# GA binding protein transcription factor subunit alpha (GABPA) in Sus scrofa

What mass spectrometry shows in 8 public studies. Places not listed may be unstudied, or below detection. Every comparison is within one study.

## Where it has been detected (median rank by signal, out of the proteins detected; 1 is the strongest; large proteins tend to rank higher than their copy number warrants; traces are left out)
cecum [no. 1400 of 3500 (1 study)]
lung [no. 2300 of 6100 (1 study)]
granulosa cells [no. 1700 of 3100 (1 study)]
ileum [no. 1900 of 3300 (1 study)]
lung [no. 2300 of 4600 (1 study)]
pancreatic ductal organoids [no. 3800 of 8300 (1 study)]
pancreas [no. 3900 of 6500 (2 studies, 3600 to 4100)]

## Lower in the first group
longissimus dorsi muscle of large-body Lijiang pigs | 6 months vs 0 months old, large-body Lijiang pigs | 1.8-fold (n=3)
longissimus dorsi muscle of small-body Lijiang pigs | 6 months vs 0 months old, small-body Lijiang pigs | 1.5-fold (n=3)